## Plasmodium falciparum PF3D7_0530000 Uncharacterized protein [Q8I3G7]

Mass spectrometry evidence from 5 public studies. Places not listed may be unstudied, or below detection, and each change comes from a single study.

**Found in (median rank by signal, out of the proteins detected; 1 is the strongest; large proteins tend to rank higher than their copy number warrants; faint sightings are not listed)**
  stage V gametocytes	rank 370 of 2300 (1 study)
  asexual blood stage (Plasmodium falciparum with Homo sapiens)	rank 660 of 5900 (1 study)
  cultured cells	rank 720 of 3900 (2 studies, 640 to 800)
  cultured cells (Plasmodium falciparum with Homo sapiens)	rank 1400 of 2500 (1 study)

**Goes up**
  DPL deletion vs wild type, day 6 [Plasmodium falciparum IGP2 gametocytes in cultured human red blood cells]: 7.2x (n=4)
  DPL deletion vs wild type, day 9 [Plasmodium falciparum IGP2 gametocytes in cultured human red blood cells]: 13x (n=4)

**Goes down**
  GID2 knockout vs wild type [Plasmodium falciparum parasites in cultured human red blood cells, whole cell lysate]: 2.5x (n=5)